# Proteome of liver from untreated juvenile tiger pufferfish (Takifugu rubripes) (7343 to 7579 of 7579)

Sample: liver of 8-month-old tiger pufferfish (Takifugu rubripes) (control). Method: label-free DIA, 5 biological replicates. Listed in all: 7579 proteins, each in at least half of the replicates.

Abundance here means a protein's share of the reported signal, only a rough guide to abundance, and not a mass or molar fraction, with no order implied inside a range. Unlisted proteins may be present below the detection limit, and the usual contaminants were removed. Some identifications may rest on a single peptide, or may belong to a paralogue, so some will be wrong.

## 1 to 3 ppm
A0A3B5KHN4, Leucine-rich repeats and calponin homology (CH) domain containing 4
A0A674MUH5, Cell adhesion molecule 4
A0A674MWF0, NACHT domain-containing protein
A0A674N0B9, Thrombomodulin
A0A674P2P7, Uridine-cytidine kinase
A0A674PN82, BRMS1 like transcriptional repressor b
acap1, Arf-GAP with coiled-coil, ANK repeat and PH domain-containing protein
accs, 1-aminocyclopropane-1-carboxylate synthase homolog (Arabidopsis)(non-functional)
actr5, Actin-related protein 5
adam17, ADAM metallopeptidase domain 17
asb6, Ankyrin repeat and SOCS box containing 6
CERCAM, Cerebral endothelial cell adhesion molecule
e2f4, E2F transcription factor 4
fbxw9, F-box and WD repeat domain containing 9
fgd4, FYVE, RhoGEF and PH domain containing 4
fut8, Alpha-(1,6)-fucosyltransferase
gatad2b, GATA zinc finger domain containing 2B
GRAMD1C, GRAM domain containing 1C
H2S075, Laminin, alpha 5
H2TMM6, Multiple inositol polyphosphate phosphatase 1
H2V2L1, Coiled-coil domain containing 136b
hspb11, Heat shock protein family B (small) member 11
ints6, Integrator complex subunit 6
KLHL3, Kelch like family member 3
LOC101062760, Zinc finger protein 609-like
LOC101064499, Ankyrin repeat domain-containing protein 13C
LOC101066696, Transcription termination factor 2
LOC101070126, Discoidin, CUB and LCCL domain-containing protein 1-like
LOC101071223, Acyltransferase
LOC101078191, Xenotropic and polytropic retrovirus receptor 1 homolog
LOC101079686, Endosialin
LOC105417250, SH2 domain-containing protein 7-like
LOC105417709, Protein Wiz-like
LOC105418324, Matrin-type domain-containing protein
LOC115246433, GTPase IMAP family member 8-like
LSAMP, Limbic system associated membrane protein
manbal, Mannosidase beta like
mlf2, Myeloid leukemia factor 2
MLLT1, MLLT1 super elongation complex subunit
nr2c2, Nuclear receptor subfamily 2 group C member 2
nufip2, Nuclear FMR1 interacting protein 2
P3H3, procollagen-proline 3-dioxygenase
PRDM2, PR/SET domain 2
RASAL2, Ras GTPase-activating protein nGAP-like
rasl11a, small monomeric GTPase
rnaseh1, Ribonuclease H1
sall1, Spalt like transcription factor 1
slc51a, Solute carrier family 51 alpha subunit
STS, Steroid sulfatase
tcp11l2, T-complex 11 like 2
tmed8, Transmembrane p24 trafficking protein 8
tmem268, Transmembrane protein 268
trim47, Tripartite motif containing 47
tspan31, Tetraspanin 31
ttyh2, Protein tweety homolog

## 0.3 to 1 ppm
A0A0A8JEV8, Ig-like domain-containing protein
A0A3B5K270, Trophoblast glycoprotein b
A0A3B5K582, Protein MGARP N-terminal domain-containing protein
A0A3B5KF11, A-kinase anchor protein 7-like phosphoesterase domain-containing protein
A0A3B5KF31, [Histone H3]-lysine(4) N-trimethyltransferase
A0A3B5KFU2, Peptidase S54 rhomboid domain-containing protein
A0A3B5KQU0, MADF domain-containing protein
A0A674MDY6, Cdk5 and Abl enzyme substrate 1
A0A674MG70, Major facilitator superfamily domain containing 2ab
A0A674MGS7, NACHT domain-containing protein
A0A674MH54, Tc1-like transposase DDE domain-containing protein
A0A674MHL6, Oxysterol-binding protein
A0A674MJH3, Zinc finger and BTB domain containing 14
A0A674MT60, GRB2 related adaptor protein a
A0A674MT65, PSI domain-containing protein
A0A674MTW7, NACHT domain-containing protein
A0A674NFT2, Ubiquitin carboxyl-terminal hydrolase
A0A674P9X0, alpha-1,2-Mannosidase
a7a, Neuronal acetylcholine receptor subunit alpha-7
ABHD2, Monoacylglycerol lipase ABHD2-A
adat1, tRNA-specific adenosine deaminase 1
ADRA1B, Adrenoceptor alpha 1Ba
AFF4, AF4/FMR2 family member 4
ALR, [histone H3]-lysine(4) N-methyltransferase
anapc5, Anaphase-promoting complex subunit 5
ankrd16, Ankyrin repeat domain 16
ANO5, Anoctamin
apoE1, Apolipoprotein Ea
ARRDC1, Arrestin domain-containing protein 1-like
ATG2B, Autophagy related 2B
b3galt6, Hexosyltransferase
BFAR, Bifunctional apoptosis regulator
blzf1, Basic leucine zipper nuclear factor 1
brd7, Bromodomain containing 7
btbd9, BTB/POZ domain-containing protein 9
c18h12orf66, Chromosome 18 C12orf66 homolog
ccdc149, Coiled-coil domain containing 149
ccdc174, Coiled-coil domain containing 174
cdk5rap2, CDK5 regulatory subunit associated protein 2
CEP120, Centrosomal protein 120
cgrrf1, Cell growth regulator with ring finger domain 1
cmtm3, CKLF like MARVEL transmembrane domain containing 3
CNOT4, CCR4-NOT transcription complex subunit 4
DCX, Doublecortin
dennd11, DENN domain-containing protein 11
det1, DET1 partner of COP1 E3 ubiquitin ligase
DNAJC16, DnaJ homolog subfamily C member 16
EPC1, Enhancer of polycomb homolog
fam193a, Family with sequence similarity 193 member A
FASTKD5, FAST kinase domains 5
fgfbp1, Fibroblast growth factor binding protein 1
fgfrl1, Fibroblast growth factor receptor like 1
FRK, Tyrosine-protein kinase
galnt11, Polypeptide N-acetylgalactosaminyltransferase
gata4, Transcription factor GATA-4
gata6, GATA binding protein 6
gatd1, Glutamine amidotransferase-like class 1 domain-containing protein 1
gpatch2, G-patch domain containing 2
H2RIS6, ubiquitinyl hydrolase 1
H2S3Q2, Septin-type G domain-containing protein
H2SJX8, protein-serine/threonine phosphatase
H2U272, Pleckstrin homology-like domain, family A, member 3
hhip, Hedgehog interacting protein
hmg20b, High mobility group 20B
homer3b, Homer scaffold protein 3b
hvcn1, Voltage-gated hydrogen channel 1
ikbke, Inhibitor of nuclear factor kappa B kinase subunit epsilon
il1rap, Interleukin 1 receptor accessory protein
irf5, Interferon regulatory factor 5
KDM5A, [histone H3]-trimethyl-L-lysine(4) demethylase
klhl20, Kelch-like family member 20
LACE1, AFG1 like ATPase
LOC101062288, TOX high mobility group box family member 4-B-like
LOC101063282, Solute carrier family 2, facilitated glucose transporter member 1-like
LOC101063381, Vitamin D3 receptor B
LOC101063458, non-specific serine/threonine protein kinase
LOC101063611, Enhancer of polycomb homolog
LOC101063717, Transmembrane protein 51-like
LOC101063924, Carboxylic ester hydrolase
LOC101063986, Palmitoyltransferase
LOC101064186, Solute carrier family 22 member 13-like
LOC101065176, ER lumen protein-retaining receptor
LOC101065207, Aryl hydrocarbon receptor nuclear translocator-like protein 2
LOC101065281, Tyrosine-protein kinase
LOC101065589, ETS domain-containing transcription factor ERF-like
LOC101066220, Mitochondrial intermembrane space import and assembly protein 40
LOC101067087, Protein Daple-like
LOC101067210, Calcium/calmodulin-dependent protein kinase kinase 2-like
LOC101067414, Solute carrier family 12 member 7
LOC101067535, 5'-nucleotidase domain-containing protein 2
LOC101068403, Rho GTPase-activating protein 42-like
LOC101068644, G protein signaling modulator 1
LOC101068730, Vang-like protein
LOC101069249, Probable phosphatase phospho2
LOC101070753, Cell adhesion molecule 2
LOC101070956, Zgc:112496
LOC101071114, E3 ubiquitin-protein ligase
LOC101072201, Probable cation-transporting ATPase 13A3
LOC101073067, Pre-B-cell leukemia transcription factor 1
LOC101073318, Phosphatidylinositol 4-phosphate 5-kinase type-1 beta-like
LOC101073519, Ral guanine nucleotide dissociation stimulator
LOC101073562, G1/S-specific cyclin-D2
LOC101073700, FYVE, RhoGEF and PH domain-containing protein 5-like
LOC101073734, non-specific serine/threonine protein kinase
LOC101073747, Hypoxanthine phosphoribosyltransferase
LOC101073951, Dachshund homolog 1-like
LOC101075459, Spi-1 proto-oncogene
LOC101076192, Leucine-rich repeat-containing protein 75B-like
LOC101076820, Heparan-sulfate 6-O-sulfotransferase
LOC101077164, Zinc finger protein 740
LOC101077259, Transcription termination factor 2, mitochondrial
LOC101078112, Sortilin
LOC101078989, Methylmalonic aciduria and homocystinuria type D homolog, mitochondrial-like
LOC101079883, Peroxisomal membrane protein PEX13
LOC101080206, Glucocorticoid modulatory element-binding protein 1-like
LOC105417119, Protein capicua homolog
LOC105417779, Protein phosphatase 1H
LOC105418790, Uncharacterized LOC105418790
LOC115248097, Peptide-N(4)-(N-acetyl-beta-glucosaminyl)asparagine amidase
LOC115249498, Zinc finger protein 135-like
MALT1, MALT1 paracaspase
mapk7, Mitogen-activated protein kinase
MAPKAPK3, non-specific serine/threonine protein kinase
MB21D2, Mab-21 domain containing 2
mib2, RING-type E3 ubiquitin transferase
mknk1, MAP kinase-interacting serine/threonine-protein kinase 1
MYO5A, Myosin VC
MYO5C, Myosin VC
ncapg, Non-SMC condensin I complex subunit G
ndrg3, NDRG family member 3
NHSL1, NHS like 1
NOD1, Nucleotide-binding oligomerization domain containing 1
NSUN6, NOP2/Sun RNA methyltransferase 6
oard1, O-acyl-ADP-ribose deacylase 1
OSBPL1A, Oxysterol-binding protein
otud7b, ubiquitinyl hydrolase 1
otulina, OTU deubiquitinase with linear linkage specificity a
parp16, Poly [ADP-ribose] polymerase
PCNX3, Pecanex-like protein
PIK3R1, Phosphatidylinositol 3-kinase regulatory subunit alpha
pkp2, Plakophilin 2
ppard, Peroxisome proliferator activated receptor delta
PSD2, PH and SEC7 domain-containing protein 2-like
rab11fip3, RAB11 family interacting protein 3
RAD54L2, RAD54 like 2
rgs18, Regulator of G protein signaling 18
SBSPON, Somatomedin B and thrombospondin type 1 domain containing
sdhaf3, Succinate dehydrogenase assembly factor 3
senp3b, SUMO specific peptidase 3b
SGK1, non-specific serine/threonine protein kinase
SH3PXD2A, SH3 and PX domain-containing protein 2A-like
si:ch211-107m4.1, Si:ch211-107m4.1
si:dkey-3h3.3, E3 ubiquitin-protein ligase
slc25a15, Solute carrier family 25 member 15
slc26a5, Prestin
SNCA, Alpha-synuclein
snrnp48, Small nuclear ribonucleoprotein U11/U12 subunit 48
srd5a3, Polyprenal reductase
SRGAP3, SLIT-ROBO Rho GTPase-activating protein 3-like
stk11ip, Serine/threonine-protein kinase 11-interacting protein
tfpi2, Tissue factor pathway inhibitor
TMEM245, Transmembrane protein 245
TMEM87A, Transmembrane protein 87A
TMTC1, dolichyl-phosphate-mannose--protein mannosyltransferase
trim23, RING-type E3 ubiquitin transferase
trmt13, tRNA:m(4)X modification enzyme TRM13
uba52, Ubiquitin-ribosomal protein eL40 fusion protein
usp6nl, USP6 N-terminal like
WDR53, WD repeat domain 53
xpc, XPC complex subunit, DNA damage recognition and repair factor
YES1, Tyrosine-protein kinase
zfp36l2, mRNA decay activator protein ZFP36
zfyve27, Protrudin
zmp:0000000755, Phosphofurin acidic cluster sorting protein 2-like

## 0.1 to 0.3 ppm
A0A674MDJ9, E3 ubiquitin-protein ligase
LOC101070605, Multidrug and toxin extrusion protein
PDE3A, Phosphodiesterase
prkg2, cGMP-dependent protein kinase
trpv4, Transient receptor potential cation channel subfamily V member 4
zcchc10, Zinc finger CCHC-type containing 10

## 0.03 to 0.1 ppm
CBL, E3 ubiquitin-protein ligase CBL
KDELR2, ER lumen protein-retaining receptor